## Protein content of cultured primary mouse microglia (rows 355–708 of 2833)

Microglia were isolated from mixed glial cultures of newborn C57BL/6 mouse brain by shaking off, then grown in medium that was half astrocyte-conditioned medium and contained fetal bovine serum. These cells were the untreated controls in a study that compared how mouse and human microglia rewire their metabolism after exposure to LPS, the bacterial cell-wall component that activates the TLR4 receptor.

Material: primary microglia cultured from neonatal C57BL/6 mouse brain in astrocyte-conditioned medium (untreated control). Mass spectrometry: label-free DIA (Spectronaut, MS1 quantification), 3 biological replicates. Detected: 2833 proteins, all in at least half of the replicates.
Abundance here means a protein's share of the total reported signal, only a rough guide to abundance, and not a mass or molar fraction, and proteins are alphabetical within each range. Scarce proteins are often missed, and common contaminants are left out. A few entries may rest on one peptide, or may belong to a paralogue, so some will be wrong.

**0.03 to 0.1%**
Acadvl (Very long-chain specific acyl-CoA dehydrogenase, mitochondrial); Acsf2 (Medium-chain acyl-CoA ligase ACSF2, mitochondrial); Acsl3 (Fatty acid CoA ligase Acsl3); Actn4 (Alpha-actinin-4); Adh5 (Alcohol dehydrogenase class-3); Agpat3 (1-acyl-sn-glycerol-3-phosphate acyltransferase gamma); Ahcy (Adenosylhomocysteinase); Aifm1 (Apoptosis-inducing factor 1, mitochondrial); Akr1a1 (Aldo-keto reductase family 1 member A1); Aldh1a7/Aldh1a1 (Aldehyde dehydrogenase, cytosolic 1); Aldh6a1 (Methylmalonate-semialdehyde/malonate-semialdehyde dehydrogenase [acylating], mitochondrial); Alg9 (Alpha-1,2-mannosyltransferase ALG9).
Anxa1 (Annexin A1); Anxa6 (Annexin A6); Anxa7 (Annexin A7); Ap1b1 (AP-1 complex subunit beta-1); Ap2a1 (AP-2 complex subunit alpha-1); Ap2a2 (AP-2 complex subunit alpha-2); Ap2m1 (AP-2 complex subunit mu); Ap2s1 (AP-2 complex subunit sigma); Apoe (Apolipoprotein E); Arhgap25 (Rho GTPase-activating protein 25); Arl1 (ADP-ribosylation factor-like protein 1); Asph (Aspartyl/asparaginyl beta-hydroxylase).
Atl3 (Atlastin-3); Atp1a2 (Sodium/potassium-transporting ATPase subunit alpha-2); Atp2b1 (Plasma membrane calcium-transporting ATPase 1); Atp5f1e (ATP synthase F(1) complex subunit epsilon, mitochondrial); Atp5me (ATP synthase F(0) complex subunit e, mitochondrial); Atp5po (ATP synthase peripheral stalk subunit OSCP, mitochondrial); Atp6v0a1 (V-type proton ATPase 116 kDa subunit a 1); Atp6v1d (V-type proton ATPase subunit D); Bcat2 (Branched-chain-amino-acid aminotransferase, mitochondrial); Blvra (Biliverdin reductase A); C1qbp (Complement component 1 Q subcomponent-binding protein, mitochondrial); C3 (Complement C3).
C4b (Complement C4-B); Calu (Calumenin); Ccdc90b (Coiled-coil domain-containing protein 90B, mitochondrial); Cct2 (T-complex protein 1 subunit beta); Cct3 (T-complex protein 1 subunit gamma); Cct4 (T-complex protein 1 subunit delta); Cct6a (T-complex protein 1 subunit zeta); Cct7 (T-complex protein 1 subunit eta); Ccz1 (Vacuolar fusion protein CCZ1 homolog); Cd9 (CD9 antigen); Chchd3 (MICOS complex subunit Mic19); Ciao2a (Cytosolic iron-sulfur assembly component 2A).
Clint1 (Clathrin interactor 1); Cln5 (Bis(monoacylglycero)phosphate synthase CLN5); Cmpk1 (UMP-CMP kinase); Cmpk2 (UMP-CMP kinase 2, mitochondrial); Colgalt1 (Procollagen galactosyltransferase 1); Copa (Coatomer subunit alpha); Copb1 (Coatomer subunit beta); Copb2 (Coatomer subunit beta'); Cox4i1 (Cytochrome c oxidase subunit 4 isoform 1, mitochondrial); Cox7a2 (Cytochrome c oxidase subunit 7A2, mitochondrial); Cpne3 (Copine-3); Cstb (Cystatin-B).
Ctbs (Di-N-acetylchitobiase); Cyb5b (Cytochrome b5 type B); Cyb5r1 (NADH-cytochrome b5 reductase 1); Cyc1 (Cytochrome c1, heme protein, mitochondrial); Cyfip1 (Cytoplasmic FMR1-interacting protein 1); Dab2 (Disabled homolog 2); Dad1 (Dolichyl-diphosphooligosaccharide--protein glycosyltransferase subunit DAD1); Dars1 (Aspartate--tRNA ligase, cytoplasmic); Ddx39b (Spliceosome RNA helicase Ddx39b); Decr1 (2,4-dienoyl-CoA reductase [(3E)-enoyl-CoA-producing], mitochondrial); Dlat (Dihydrolipoyllysine-residue acetyltransferase component of pyruvate dehydrogenase complex, mitochondrial); Dlst (Dihydrolipoyllysine-residue succinyltransferase component of 2-oxoglutarate dehydrogenase complex, mitochondrial).
Dnajb11 (DnaJ homolog subfamily B member 11); Dnajc3 (DnaJ homolog subfamily C member 3); Dnase2 (Deoxyribonuclease-2-alpha); Dnm2 (Dynamin-2); Dpm3 (Dolichol-phosphate mannosyltransferase subunit 3); Dstn (Destrin); Dync1h1 (Cytoplasmic dynein 1 heavy chain 1); Eci1 (Enoyl-CoA delta isomerase 1, mitochondrial); Efhd2 (EF-hand domain-containing protein D2); Ehd4 (EH domain-containing protein 4); Eif3a (Eukaryotic translation initiation factor 3 subunit A); Epb41l3 (Band 4.1-like protein 3).
Ephx1 (Epoxide hydrolase 1); Erh (Enhancer of rudimentary homolog); Erlin2 (Erlin-2); Erp44 (Endoplasmic reticulum resident protein 44); Esd (S-formylglutathione hydrolase); Ethe1 (Persulfide dioxygenase ETHE1, mitochondrial); Fabp7 (Fatty acid-binding protein, brain); Fermt3 (Fermitin family homolog 3); Fh (Fumarate hydratase, mitochondrial); G6pdx (Glucose-6-phosphate 1-dehydrogenase X); Gatd3 (Glutamine amidotransferase-like class 1 domain-containing protein 3, mitochondrial); Get3 (ATPase GET3).
Gigyf2 (GRB10-interacting GYF protein 2); Gnas (Guanine nucleotide-binding protein G(s) subunit alpha isoforms short); Gnpda1 (Glucosamine-6-phosphate deaminase 1); Got1 (Aspartate aminotransferase, cytoplasmic); H2az1/H2az2 (Histone H2A.Z); H2bc7/H2bc14/H2bc3/… (Histone H2B type 1-F/J/L); Hibadh (3-hydroxyisobutyrate dehydrogenase, mitochondrial); Hk1 (Hexokinase-1); Hmgcl (Hydroxymethylglutaryl-CoA lyase, mitochondrial); Hnrnpa1 (Heterogeneous nuclear ribonucleoprotein A1); Hnrnph1 (Heterogeneous nuclear ribonucleoprotein H); Hnrnpu (Heterogeneous nuclear ribonucleoprotein U).
Hsp90aa1 (Heat shock protein HSP 90-alpha); Il1a (Interleukin-1 alpha); Inpp5f (Phosphatidylinositide phosphatase SAC2); Irgm1 (Immunity-related GTPase family M protein 1); Isg15 (Ubiquitin-like protein ISG15); Itgam (Integrin alpha-M); Kpnb1 (Importin subunit beta-1); Lap3 (Cytosol aminopeptidase); Lgals3bp (Galectin-3-binding protein); Lman2 (Vesicular integral-membrane protein VIP36); Lmf1 (Lipase maturation factor 1); Lmnb1 (Lamin-B1).
Lrp1 (Prolow-density lipoprotein receptor-related protein 1); Lrrc59 (Leucine-rich repeat-containing protein 59); Lxn (Latexin); M6pr (Cation-dependent mannose-6-phosphate receptor); Mapk1 (Mitogen-activated protein kinase 1); Mapre1 (Microtubule-associated protein RP/EB family member 1); Mcts1 (Malignant T-cell-amplified sequence 1); Mlec (Malectin); Mpp1 (55 kDa erythrocyte membrane protein); Mtch1 (Mitochondrial carrier homolog 1); Mtdh (Protein LYRIC); Mvp (Major vault protein).
Myof (Myoferlin); Naca (Nascent polypeptide-associated complex subunit alpha, muscle-specific form); Nampt (Nicotinamide phosphoribosyltransferase); Nap1l4 (Nucleosome assembly protein 1-like 4); Napa (Alpha-soluble NSF attachment protein); Ndufa10 (NADH dehydrogenase [ubiquinone] 1 alpha subcomplex subunit 10, mitochondrial); Ndufs1 (NADH-ubiquinone oxidoreductase 75 kDa subunit, mitochondrial); Ndufs3 (NADH dehydrogenase [ubiquinone] iron-sulfur protein 3, mitochondrial); Ndufv1 (NADH dehydrogenase [ubiquinone] flavoprotein 1, mitochondrial); Nipsnap3b (Protein NipSnap homolog 3B); Npl (N-acetylneuraminate lyase); Nploc4 (Nuclear protein localization protein 4 homolog).
Npm1 (Nucleophosmin); Nras (GTPase NRas); Nsf (Vesicle-fusing ATPase); Oas1a (2'-5'-oligoadenylate synthase 1A); Oat (Ornithine aminotransferase, mitochondrial); Osbpl8 (Oxysterol-binding protein-related protein 8); Ostf1 (Osteoclast-stimulating factor 1); Pa2g4 (Proliferation-associated protein 2G4); Park7 (Parkinson disease protein 7 homolog); Pcbp2 (Poly(rC)-binding protein 2); Pcca (Propionyl-CoA carboxylase alpha chain, mitochondrial); Pccb (Propionyl-CoA carboxylase beta chain, mitochondrial).
Pck2 (Phosphoenolpyruvate carboxykinase [GTP], mitochondrial); Pcyox1 (Prenylcysteine oxidase 1); Pdha1 (Pyruvate dehydrogenase E1 component subunit alpha, somatic form, mitochondrial); Pdia4 (Protein disulfide-isomerase A4); Pebp1 (Phosphatidylethanolamine-binding protein 1); Pepd (Xaa-Pro dipeptidase); Pgls (6-phosphogluconolactonase); Pi4k2a (Phosphatidylinositol 4-kinase type 2-alpha); Pip4p2 (Type 2 phosphatidylinositol 4,5-bisphosphate 4-phosphatase); Pitpna (Phosphatidylinositol transfer protein alpha isoform); Plek (Pleckstrin); Plgrkt (Plasminogen receptor (KT)).
Plpbp (Pyridoxal phosphate homeostasis protein); Pls3 (Plastin-3); Pmpcb (Mitochondrial-processing peptidase subunit beta); Pnp (Purine nucleoside phosphorylase); Ppp2r1a (Serine/threonine-protein phosphatase 2A 65 kDa regulatory subunit A alpha isoform); Prdx4 (Peroxiredoxin-4); Prkacb (cAMP-dependent protein kinase catalytic subunit beta); Prkar1a (cAMP-dependent protein kinase type I-alpha regulatory subunit); Prps2 (Ribose-phosphate pyrophosphokinase 2); Psma3 (Proteasome subunit alpha type-3); Psma4 (Proteasome subunit alpha type-4); Psma5 (Proteasome subunit alpha type-5).
Psma6 (Proteasome subunit alpha type-6); Psmb1 (Proteasome subunit beta type-1); Psmb10 (Proteasome subunit beta type-10); Psmb2 (Proteasome subunit beta type-2); Psmb4 (Proteasome subunit beta type-4); Psmb6 (Proteasome subunit beta type-6); Psmb8 (Proteasome subunit beta type-8); Psmc1 (26S proteasome regulatory subunit 4); Psmd13 (26S proteasome non-ATPase regulatory subunit 13); Psmd2 (26S proteasome non-ATPase regulatory subunit 2); Psmd3 (26S proteasome non-ATPase regulatory subunit 3); Psmd6 (26S proteasome non-ATPase regulatory subunit 6).
Psme2 (Proteasome activator complex subunit 2); Pspc1 (Paraspeckle component 1); Ptges3 (Prostaglandin E synthase 3); Ptpn6 (Tyrosine-protein phosphatase non-receptor type 6); Pygb (Glycogen phosphorylase, brain form); Rab10 (Ras-related protein Rab-10); Rab21 (Ras-related protein Rab-21); Rab31 (Ras-related protein Rab-31); Rab3d (Ras-related protein Rab-3D); Rab6a (Ras-related protein Rab-6A); Rab8a (Ras-related protein Rab-8A); Rac1 (Ras-related C3 botulinum toxin substrate 1).
Ranbp1 (Ran-specific GTPase-activating protein); Rap2a (Ras-related protein Rap-2a); Rbbp4 (Histone-binding protein RBBP4); Renbp (N-acylglucosamine 2-epimerase); Rhod (Rho-related GTP-binding protein RhoD); Rnf213 (E3 ubiquitin-protein ligase RNF213); Rnh1 (Ribonuclease inhibitor); Rnpep (Aminopeptidase B); Rpl12 (Large ribosomal subunit protein uL11); Rpl19 (Large ribosomal subunit protein eL19); Rpl21 (Large ribosomal subunit protein eL21); Rpl23a (Large ribosomal subunit protein uL23).
Rpl24 (Large ribosomal subunit protein eL24); Rpl31 (Large ribosomal subunit protein eL31); Rpl34 (Large ribosomal subunit protein eL34); Rpl35 (Large ribosomal subunit protein uL29); Rpl35a (Large ribosomal subunit protein eL33); Rpl5 (Large ribosomal subunit protein uL18); Rpl9 (Large ribosomal subunit protein uL6); Rps11 (Small ribosomal subunit protein uS17); Rps16 (Small ribosomal subunit protein uS9); Rps17 (Small ribosomal subunit protein eS17); Rps3a (Small ribosomal subunit protein eS1); Rraga (Ras-related GTP-binding protein A).
Rragc (Ras-related GTP-binding protein C); Rsad2 (S-adenosylmethionine-dependent nucleotide dehydratase RSAD2); Sacm1l (Phosphatidylinositol-3-phosphatase SAC1); Samhd1 (Deoxynucleoside triphosphate triphosphohydrolase SAMHD1); Samm50 (Sorting and assembly machinery component 50 homolog); Sar1b (Small COPII coat GTPase SAR1B); Scarb2 (Lysosome membrane protein 2); Scp2 (Sterol carrier protein 2); Sdhb (Succinate dehydrogenase [ubiquinone] iron-sulfur subunit, mitochondrial); Sec61a1 (Protein transport protein Sec61 subunit alpha isoform 1); Septin7 (Septin-7); Sfpq (Splicing factor, proline- and glutamine-rich).
Sfxn3 (Sideroflexin-3); Slc25a1 (Tricarboxylate transport protein, mitochondrial); Slc25a13 (Electrogenic aspartate/glutamate antiporter SLC25A13, mitochondrial); Slc2a8 (Solute carrier family 2, facilitated glucose transporter member 8); Slc39a8 (Metal cation symporter ZIP8); Snd1 (Staphylococcal nuclease domain-containing protein 1); Snrpb/Snrpn (Small nuclear ribonucleoprotein-associated protein B); Snrpd3 (Small nuclear ribonucleoprotein Sm D3); Snx2 (Sorting nexin-2); Sod1 (Superoxide dismutase [Cu-Zn]); Sod2 (Superoxide dismutase [Mn], mitochondrial); Sptan1 (Spectrin alpha chain, non-erythrocytic 1).
Srsf1 (Serine/arginine-rich splicing factor 1); Srsf2 (Serine/arginine-rich splicing factor 2); Srsf3 (Serine/arginine-rich splicing factor 3); Ssr4 (Translocon-associated protein subunit delta); St13 (Hsc70-interacting protein); Stat1 (Signal transducer and activator of transcription 1); Stip1 (Stress-induced-phosphoprotein 1); Suclg1 (Succinate--CoA ligase [ADP/GDP-forming] subunit alpha, mitochondrial); Suclg2 (Succinate--CoA ligase [GDP-forming] subunit beta, mitochondrial); Syncrip (Heterogeneous nuclear ribonucleoprotein Q); Syngr1 (Synaptogyrin-1); Tap1 (Antigen peptide transporter 1).
Tap2 (Antigen peptide transporter 2); Tars1 (Threonine--tRNA ligase 1, cytoplasmic); Tbxas1 (Thromboxane-A synthase); Tcp1 (T-complex protein 1 subunit alpha); Tecr (Very-long-chain enoyl-CoA reductase); Tm9sf4 (Transmembrane 9 superfamily member 4); Tmed4 (Transmembrane emp24 domain-containing protein 4); Tmem104 (Transmembrane protein 104); Tmem43 (Transmembrane protein 43); Tmx1 (Thioredoxin-related transmembrane protein 1); Tor1aip1 (Torsin-1A-interacting protein 1); Tor4a (Torsin-4A).
Tpm2 (Tropomyosin beta chain); Tubb2a (Tubulin beta-2A chain); Twf1 (Twinfilin-1); Txndc12 (Thioredoxin domain-containing protein 12); Uap1l1 (UDP-N-acetylhexosamine pyrophosphorylase-like protein 1); Uba1 (Ubiquitin-like modifier-activating enzyme 1); Ube2d2 (Ubiquitin-conjugating enzyme E2 D2); Ube2v1 (Ubiquitin-conjugating enzyme E2 variant 1); Uchl1 (Ubiquitin carboxyl-terminal hydrolase isozyme L1); Uggt1 (UDP-glucose:glycoprotein glucosyltransferase 1); Uqcrc2 (Cytochrome b-c1 complex subunit 2, mitochondrial); Usp5 (Ubiquitin carboxyl-terminal hydrolase 5).
Vcl (Vinculin); Ywhah (14-3-3 protein eta).

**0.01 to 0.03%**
Acox3 (Peroxisomal acyl-coenzyme A oxidase 3); Acp1 (Low molecular weight phosphotyrosine protein phosphatase); Ap1g1 (AP-1 complex subunit gamma-1); Ap3b1 (AP-3 complex subunit beta-1); Arcn1 (Coatomer subunit delta); Arf6 (ADP-ribosylation factor 6); Arsa (Arylsulfatase A); Brox (BRO1 domain-containing protein BROX); C1qtnf5 (Complement C1q tumor necrosis factor-related protein 5); Calm1/Calm2/Calm3/… (Calmodulin-1); Cand1 (Cullin-associated NEDD8-dissociated protein 1); Cnrip1 (CB1 cannabinoid receptor-interacting protein 1); Cpt1a (Carnitine O-palmitoyltransferase 1, liver isoform); Csrp1 (Cysteine and glycine-rich protein 1); Dhrs7 (Dehydrogenase/reductase SDR family member 7); Eif2s1 (Eukaryotic translation initiation factor 2 subunit 1); Erap1 (Endoplasmic reticulum aminopeptidase 1); Etfdh (Electron transfer flavoprotein-ubiquinone oxidoreductase, mitochondrial); Fau (Ubiquitin-like FUBI-ribosomal protein eS30 fusion protein); Hint1 (Adenosine 5'-monophosphoramidase HINT1).
Hnrnpf (Heterogeneous nuclear ribonucleoprotein F); Hsd17b10 (3-hydroxyacyl-CoA dehydrogenase type-2); Hsd17b12 (Very-long-chain 3-oxoacyl-CoA reductase); Iars2 (Isoleucine--tRNA ligase, mitochondrial); Lasp1 (LIM and SH3 domain protein 1); Lgals3 (Galectin-3); Lrpap1 (Alpha-2-macroglobulin receptor-associated protein); Mesd (LRP chaperone MESD); Micos13 (MICOS complex subunit MIC13); Mt-Cyb (Cytochrome b); Mydgf (Myeloid-derived growth factor); Myl6 (Myosin light polypeptide 6); Nckap1l (Nck-associated protein 1-like); Ndufa13 (NADH dehydrogenase [ubiquinone] 1 alpha subcomplex subunit 13); Ndufb6 (NADH dehydrogenase [ubiquinone] 1 beta subcomplex subunit 6); Ndufb7 (NADH dehydrogenase [ubiquinone] 1 beta subcomplex subunit 7); Nipsnap2 (Protein NipSnap homolog 2); Npepps (Puromycin-sensitive aminopeptidase); Pla2g7 (Platelet-activating factor acetylhydrolase); Pon3 (Serum paraoxonase/lactonase 3).
Psmc2 (26S proteasome regulatory subunit 7); Ptpn1 (Tyrosine-protein phosphatase non-receptor type 1); Ptprc (Receptor-type tyrosine-protein phosphatase C); Qdpr (Dihydropteridine reductase); Rab9a (Ras-related protein Rab-9A); Rpl10 (Large ribosomal subunit protein uL16); Rps12 (Small ribosomal subunit protein eS12); Rps8 (Small ribosomal subunit protein eS8); Sdf2l1 (Stromal cell-derived factor 2-like protein 1); Sfxn1 (Sideroflexin-1); Shmt2 (Serine hydroxymethyltransferase, mitochondrial); Slc16a1 (Monocarboxylate transporter 1); Slc37a2 (Glucose-6-phosphate exchanger SLC37A2); Srsf5 (Serine/arginine-rich splicing factor 5); Sub1 (Activated RNA polymerase II transcriptional coactivator p15); Tagln2 (Transgelin-2); Tmem33 (Transmembrane protein 33); Tmx3 (Protein disulfide-isomerase TMX3); Tpm4 (Tropomyosin alpha-4 chain); Twf2 (Twinfilin-2).
Txndc5 (Thioredoxin domain-containing protein 5); Txnrd1 (Thioredoxin reductase 1, cytoplasmic); Vamp8 (Vesicle-associated membrane protein 8); Vav1 (Proto-oncogene vav).